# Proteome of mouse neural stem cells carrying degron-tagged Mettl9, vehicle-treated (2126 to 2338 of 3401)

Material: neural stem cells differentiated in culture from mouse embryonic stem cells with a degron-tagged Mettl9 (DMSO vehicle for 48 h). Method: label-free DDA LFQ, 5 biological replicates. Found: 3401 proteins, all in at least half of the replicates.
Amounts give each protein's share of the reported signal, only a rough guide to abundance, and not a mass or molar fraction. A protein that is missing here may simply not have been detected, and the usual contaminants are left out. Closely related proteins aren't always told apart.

| Gene | Protein name | Abundance (ppm) | Seen in |
| --- | --- | --- | --- |
| Grsf1 | G-rich sequence factor 1 | 42 | 5/5 |
| Ints4 | Integrator complex subunit 4 | 42 | 5/5 |
| Emc1 | ER membrane protein complex subunit 1 | 42 | 5/5 |
| Leo1 | RNA polymerase-associated protein LEO1 | 42 | 5/5 |
| Sqle | Squalene monooxygenase | 42 | 5/5 |
| Ddx27 | Probable ATP-dependent RNA helicase DDX27 | 42 | 5/5 |
| Smad4 | Mothers against decapentaplegic homolog 4 | 42 | 5/5 |
| Krr1 | KRR1 small subunit processome component homolog | 42 | 5/5 |
| Cdc123 | Translation initiation factor eIF2 assembly protein | 42 | 5/5 |
| Far1 | Fatty acyl-CoA reductase 1 | 42 | 5/5 |
| Ensa | Alpha-endosulfine | 42 | 5/5 |
| Nisch | Nischarin | 41 | 5/5 |
| Rbm27 | RNA-binding protein 27 | 41 | 5/5 |
| Arhgap17 | Rho GTPase-activating protein 17 | 41 | 5/5 |
| Nol7 | U3 small nucleolar RNA-associated protein NOL7 | 41 | 4/5 |
| Ndc1 | Nucleoporin NDC1 | 41 | 5/5 |
| Ahnak | AHNAK nucleoprotein | 41 | 5/5 |
| Ift22 | Intraflagellar transport protein 22 homolog | 41 | 5/5 |
| Brd4 | Bromodomain-containing protein 4 | 41 | 5/5 |
| Uqcrh | Cytochrome b-c1 complex subunit 6, mitochondrial | 41 | 5/5 |
| Wasl | Actin nucleation-promoting factor WASL | 41 | 5/5 |
| Chaf1b | Chromatin assembly factor 1 subunit B | 41 | 5/5 |
| Hsbp1 | Heat shock factor-binding protein 1 | 41 | 5/5 |
| Exosc7 | Exosome complex exonuclease RRP42 | 41 | 5/5 |
| Creld2 | Protein disulfide isomerase Creld2 | 41 | 4/5 |
| Chaf1a | Chromatin assembly factor 1 subunit A | 41 | 5/5 |
| Kif11 | Kinesin-like protein KIF11 | 41 | 5/5 |
| Mcts1 | Malignant T-cell-amplified sequence 1 | 41 | 5/5 |
| Surf6 | Surfeit locus protein 6 | 41 | 5/5 |
| Sec23ip | SEC23-interacting protein | 41 | 5/5 |
| Ptpn1 | Tyrosine-protein phosphatase non-receptor type 1 | 41 | 5/5 |
| Nr2f2/Nr2f1 | COUP transcription factor 2 | 41 | 5/5 |
| Kgd4 | Alpha-ketoglutarate dehydrogenase component 4 | 41 | 5/5 |
| Plpbp | Pyridoxal phosphate homeostasis protein | 41 | 5/5 |
| Cep131 | Centrosomal protein of 131 kDa | 41 | 5/5 |
| Lrrfip1 | Leucine-rich repeat flightless-interacting protein 1 | 41 | 5/5 |
| Fnbp1l | Formin-binding protein 1-like | 41 | 5/5 |
| Gpsm1 | G-protein-signaling modulator 1 | 41 | 5/5 |
| Ndufb5 | NADH dehydrogenase [ubiquinone] 1 beta subcomplex subunit 5, mitochondrial | 41 | 5/5 |
| Asl | Argininosuccinate lyase | 41 | 5/5 |
| Suz12 | Polycomb protein Suz12 | 41 | 5/5 |
| Iars2 | Isoleucine--tRNA ligase, mitochondrial | 41 | 5/5 |
| Dhx33 | ATP-dependent RNA helicase DHX33 | 40 | 5/5 |
| Gmnn | Geminin | 40 | 4/5 |
| Exosc4 | Exosome complex component RRP41 | 40 | 5/5 |
| Unc119b | Protein unc-119 homolog B | 40 | 5/5 |
| Cfap36 | Cilia- and flagella-associated protein 36 | 40 | 5/5 |
| Eci1 | Enoyl-CoA delta isomerase 1, mitochondrial | 40 | 5/5 |
| Tbcc | Tubulin-specific chaperone C | 40 | 5/5 |
| Capns1 | Calpain small subunit 1 | 40 | 5/5 |
| Hsd17b7 | 3-keto-steroid reductase/17-beta-hydroxysteroid dehydrogenase 7 | 40 | 5/5 |
| Pip4k2b | Phosphatidylinositol 5-phosphate 4-kinase type-2 beta | 40 | 5/5 |
| Wdr75 | WD repeat-containing protein 75 | 40 | 5/5 |
| Alad | Delta-aminolevulinic acid dehydratase | 40 | 5/5 |
| Pgp | Glycerol-3-phosphate phosphatase | 40 | 5/5 |
| Znrd2 | Protein ZNRD2 | 40 | 5/5 |
| Smyd5 | Protein-lysine N-trimethyltransferase SMYD5 | 40 | 5/5 |
| Paxbp1 | PAX3- and PAX7-binding protein 1 | 40 | 5/5 |
| Pom121 | Nuclear envelope pore membrane protein POM 121 | 40 | 5/5 |
| Sort1 | Sortilin | 40 | 5/5 |
| Nudt2 | Bis(5'-nucleosyl)-tetraphosphatase [asymmetrical] | 40 | 5/5 |
| Wdr74 | WD repeat-containing protein 74 | 40 | 5/5 |
| Timm44 | Mitochondrial import inner membrane translocase subunit TIM44 | 40 | 5/5 |
| Acsl3 | Fatty acid CoA ligase Acsl3 | 40 | 5/5 |
| Dnajb1 | DnaJ homolog subfamily B member 1 | 40 | 5/5 |
| Vamp4 | Vesicle-associated membrane protein 4 | 40 | 5/5 |
| Pcm1 | Pericentriolar material 1 protein | 40 | 5/5 |
| Sgpl1 | Sphingosine-1-phosphate lyase 1 | 40 | 5/5 |
| Ctcf | Transcriptional repressor CTCF | 40 | 5/5 |
| Sap130 | Histone deacetylase complex subunit SAP130 | 40 | 5/5 |
| Plod1 | Procollagen-lysine,2-oxoglutarate 5-dioxygenase 1 | 40 | 5/5 |
| Cdc23 | Cell division cycle protein 23 homolog | 40 | 5/5 |
| Zc3h4 | Zinc finger CCCH domain-containing protein 4 | 40 | 5/5 |
| Psmc3ip | Homologous-pairing protein 2 homolog | 39 | 5/5 |
| Dnaja3 | DnaJ homolog subfamily A member 3, mitochondrial | 39 | 5/5 |
| Eif2b3 | Translation initiation factor eIF2B subunit gamma | 39 | 5/5 |
| Nudt16l1 | Tudor-interacting repair regulator protein | 39 | 5/5 |
| Thyn1 | Thymocyte nuclear protein 1 | 39 | 5/5 |
| Tsg101 | Tumor susceptibility gene 101 protein | 39 | 5/5 |
| Snap47 | Synaptosomal-associated protein 47 | 39 | 5/5 |
| Colgalt1 | Procollagen galactosyltransferase 1 | 39 | 5/5 |
| Nacc1 | Nucleus accumbens-associated protein 1 | 39 | 5/5 |
| Ttc1 | Tetratricopeptide repeat protein 1 | 39 | 5/5 |
| Cyp20a1 | Cytochrome P450 20A1 | 39 | 5/5 |
| Snx6 | Sorting nexin-6 | 39 | 5/5 |
| Chd8 | Chromodomain-helicase-DNA-binding protein 8 | 39 | 5/5 |
| Tm9sf4 | Transmembrane 9 superfamily member 4 | 39 | 5/5 |
| Gtf3c4 | General transcription factor 3C polypeptide 4 | 39 | 5/5 |
| Fam114a2 | Protein FAM114A2 | 39 | 5/5 |
| Cask | Peripheral plasma membrane protein CASK | 39 | 5/5 |
| Rbm26 | RNA-binding protein 26 | 39 | 5/5 |
| Dcun1d1 | DCN1-like protein 1 | 39 | 5/5 |
| Tmco1 | Calcium load-activated calcium channel | 39 | 5/5 |
| Pdlim1 | PDZ and LIM domain protein 1 | 39 | 5/5 |
| Parn | Poly(A)-specific ribonuclease PARN | 39 | 5/5 |
| Wdr82 | WD repeat-containing protein 82 | 39 | 5/5 |
| Wdr36 | WD repeat domain 36 | 39 | 5/5 |
| Tmem126a | Transmembrane protein 126A | 39 | 5/5 |
| Heatr6 | HEAT repeat-containing protein 6 | 39 | 5/5 |
| Emc7 | Endoplasmic reticulum membrane protein complex subunit 7 | 39 | 5/5 |
| Sdhaf4 | Succinate dehydrogenase assembly factor 4, mitochondrial | 39 | 5/5 |
| Nop10 | H/ACA ribonucleoprotein complex subunit 3 | 39 | 5/5 |
| Nckap1 | Nck-associated protein 1 | 39 | 5/5 |
| Znf622 | Cytoplasmic 60S subunit biogenesis factor ZNF622 | 38 | 5/5 |
| Tmem161a | Transmembrane protein 161A | 38 | 5/5 |
| Rbp1 | Retinol-binding protein 1 | 38 | 5/5 |
| Phldb1 | Pleckstrin homology-like domain family B member 1 | 38 | 5/5 |
| Mpdu1 | Mannose-P-dolichol utilization defect 1 protein | 38 | 5/5 |
| Fsd1 | Fibronectin type III and SPRY domain-containing protein 1 | 38 | 5/5 |
| Ndufv2 | NADH dehydrogenase [ubiquinone] flavoprotein 2, mitochondrial | 38 | 5/5 |
| Htatsf1 | 17S U2 SnRNP complex component HTATSF1 | 38 | 5/5 |
| Mapk14 | Mitogen-activated protein kinase 14 | 38 | 5/5 |
| Gfm1 | Elongation factor G, mitochondrial | 38 | 5/5 |
| Ap3b1 | AP-3 complex subunit beta-1 | 38 | 5/5 |
| Wdr46 | WD repeat-containing protein 46 | 38 | 5/5 |
| Sbds | Ribosome maturation protein SBDS | 38 | 5/5 |
| Tpx2 | Targeting protein for Xklp2 | 38 | 5/5 |
| Akap1 | A-kinase anchor protein 1, mitochondrial | 38 | 5/5 |
| Hpcal1/Hpca | Hippocalcin-like protein 1 | 38 | 5/5 |
| Armcx2 | Armadillo repeat-containing X-linked protein 2 | 38 | 5/5 |
| Rfc1 | Replication factor C subunit 1 | 38 | 5/5 |
| Hmbs | Porphobilinogen deaminase | 38 | 5/5 |
| Lrp2 | Low-density lipoprotein receptor-related protein 2 | 37 | 5/5 |
| Ppp2r5e | Serine/threonine-protein phosphatase 2A 56 kDa regulatory subunit epsilon isoform | 37 | 5/5 |
| Purb | Transcriptional regulator protein Pur-beta | 37 | 5/5 |
| Tfip11 | Tuftelin-interacting protein 11 | 37 | 5/5 |
| Dhx29 | ATP-dependent RNA helicase DHX29 | 37 | 5/5 |
| Ncbp3 | Nuclear cap-binding protein subunit 3 | 37 | 5/5 |
| Anxa2 | Annexin A2 | 37 | 5/5 |
| Hao2 | 2-Hydroxyacid oxidase 2 | 37 | 5/5 |
| Trim71 | E3 ubiquitin-protein ligase TRIM71 | 37 | 5/5 |
| Coro1b | Coronin-1B | 37 | 5/5 |
| Gclm | Glutamate--cysteine ligase regulatory subunit | 37 | 5/5 |
| Slc7a6os | Probable RNA polymerase II nuclear localization protein SLC7A6OS | 37 | 5/5 |
| Nvl | Nuclear valosin-containing protein-like | 37 | 5/5 |
| Bbc3 | Bcl-2-binding component 3 | 37 | 5/5 |
| Rbm34 | RNA-binding protein 34 | 37 | 5/5 |
| Mrps10 | Small ribosomal subunit protein uS10m | 37 | 5/5 |
| Acadm | Medium-chain specific acyl-CoA dehydrogenase, mitochondrial | 37 | 5/5 |
| Apool | MICOS complex subunit Mic27 | 37 | 5/5 |
| Ehmt1 | Histone-lysine N-methyltransferase EHMT1 | 37 | 5/5 |
| Mrps27 | Small ribosomal subunit protein mS27 | 37 | 5/5 |
| Ddx51 | ATP-dependent RNA helicase DDX51 | 37 | 5/5 |
| Nol11 | Nucleolar protein 11 | 37 | 5/5 |
| Nuf2 | Kinetochore protein Nuf2 | 37 | 5/5 |
| Thoc5 | THO complex subunit 5 homolog | 37 | 5/5 |
| Cd2ap | CD2-associated protein | 37 | 5/5 |
| Srek1 | Splicing regulatory glutamine/lysine-rich protein 1 | 37 | 5/5 |
| Smpd4 | Sphingomyelin phosphodiesterase 4 | 37 | 5/5 |
| Ptpn23 | Tyrosine-protein phosphatase non-receptor type 23 | 37 | 5/5 |
| Rfx3 | Transcription factor RFX3 | 36 | 5/5 |
| Exoc4 | Exocyst complex component 4 | 36 | 5/5 |
| Arhgap35 | Rho GTPase-activating protein 35 | 36 | 5/5 |
| Pigt | GPI-anchor transamidase component PIGT | 36 | 5/5 |
| Ube2h | Ubiquitin-conjugating enzyme E2 H | 36 | 5/5 |
| Imp3 | U3 small nucleolar ribonucleoprotein protein IMP3 | 36 | 5/5 |
| Tom1 | Target of Myb1 membrane trafficking protein | 36 | 5/5 |
| Aatf | Protein AATF | 36 | 5/5 |
| Vac14 | Protein VAC14 homolog | 36 | 5/5 |
| Wiz | Protein Wiz | 36 | 5/5 |
| Nup210 | Nuclear pore membrane glycoprotein 210 | 36 | 5/5 |
| Eif4g3 | Eukaryotic translation initiation factor 4 gamma 3 | 36 | 5/5 |
| Ergic2 | Endoplasmic reticulum-Golgi intermediate compartment protein 2 | 36 | 5/5 |
| Gsn | Gelsolin | 36 | 5/5 |
| Aqr | RNA helicase aquarius | 36 | 5/5 |
| Ndufb7 | NADH dehydrogenase [ubiquinone] 1 beta subcomplex subunit 7 | 36 | 5/5 |
| Ephb2 | Ephrin type-B receptor 2 | 36 | 5/5 |
| Erc1 | ELKS/Rab6-interacting/CAST family member 1 | 36 | 5/5 |
| Ints6 | Integrator complex subunit 6 | 36 | 5/5 |
| Sarm1 | NAD(+) hydrolase SARM1 | 36 | 5/5 |
| Dnajc10 | DnaJ homolog subfamily C member 10 | 36 | 5/5 |
| Phactr4 | Phosphatase and actin regulator 4 | 36 | 5/5 |
| Arxes2/Arxes1 | Adipocyte-related X-chromosome expressed sequence 2 | 36 | 5/5 |
| Nfu1 | NFU1 iron-sulfur cluster scaffold homolog, mitochondrial | 36 | 5/5 |
| Mrps34 | Small ribosomal subunit protein mS34 | 36 | 5/5 |
| Ak1 | Adenylate kinase isoenzyme 1 | 36 | 5/5 |
| Golim4 | Golgi integral membrane protein 4 | 36 | 5/5 |
| Gatad2a | Transcriptional repressor p66 alpha | 36 | 5/5 |
| Gatd1 | Glutamine amidotransferase-like class 1 domain-containing protein 1 | 36 | 5/5 |
| Birc6 | Dual E2 ubiquitin-conjugating enzyme/E3 ubiquitin-protein ligase BIRC6 | 36 | 5/5 |
| Tor1aip1 | Torsin-1A-interacting protein 1 | 36 | 5/5 |
| Strbp | Spermatid perinuclear RNA-binding protein | 35 | 5/5 |
| Gemin4 | Gem (Nuclear organelle) associated protein 4 | 35 | 5/5 |
| Klc1 | Kinesin light chain 1 | 35 | 5/5 |
| Slc4a1ap | Solute carrier family 4 (anion exchanger), member 1, adaptor protein | 35 | 5/5 |
| Unc45a | Protein unc-45 homolog A | 35 | 5/5 |
| Ctsb | Cathepsin B | 35 | 5/5 |
| Pak4 | Serine/threonine-protein kinase PAK 4 | 35 | 5/5 |
| Ctdp1 | RNA polymerase II subunit A C-terminal domain phosphatase | 35 | 5/5 |
| Msto1 | Protein misato homolog 1 | 35 | 5/5 |
| Wdr45b | WD repeat domain phosphoinositide-interacting protein 3 | 35 | 5/5 |
| Efhd2 | EF-hand domain-containing protein D2 | 35 | 5/5 |
| Rabggta | Geranylgeranyl transferase type-2 subunit alpha | 35 | 5/5 |
| Dmap1 | DNA methyltransferase 1-associated protein 1 | 35 | 5/5 |
| Kifbp | KIF-binding protein | 35 | 5/5 |
| Usp47 | Ubiquitin carboxyl-terminal hydrolase 47 | 35 | 5/5 |
| Acat1 | Acetyl-CoA acetyltransferase, mitochondrial | 35 | 5/5 |
| Spart | Spartin | 35 | 5/5 |
| Hmox1 | Heme oxygenase 1 | 35 | 5/5 |
| Abt1 | Activator of basal transcription 1 | 35 | 5/5 |
| Lamtor5 | Ragulator complex protein LAMTOR5 | 35 | 5/5 |
| Arrb2 | Beta-arrestin-2 | 35 | 5/5 |
| Tdp2 | Tyrosyl-DNA phosphodiesterase 2 | 35 | 5/5 |
| Rwdd4 | RWD domain-containing protein 4 | 35 | 5/5 |
| Sap30bp | SAP30-binding protein | 35 | 5/5 |
| Ttf1 | Transcription termination factor 1 | 35 | 3/5 |
| Csnk1d | Casein kinase I isoform delta | 35 | 5/5 |
| Ndufa13 | NADH dehydrogenase [ubiquinone] 1 alpha subcomplex subunit 13 | 35 | 5/5 |
| Pnkp | Bifunctional polynucleotide phosphatase/kinase | 35 | 5/5 |
| Ppp1r14b | Protein phosphatase 1 regulatory subunit 14B | 35 | 5/5 |
| Lancl1 | Glutathione S-transferase LANCL1 | 35 | 5/5 |
| Cetn2 | Centrin-2 | 35 | 5/5 |
| Stag2 | Cohesin subunit SA-2 | 35 | 5/5 |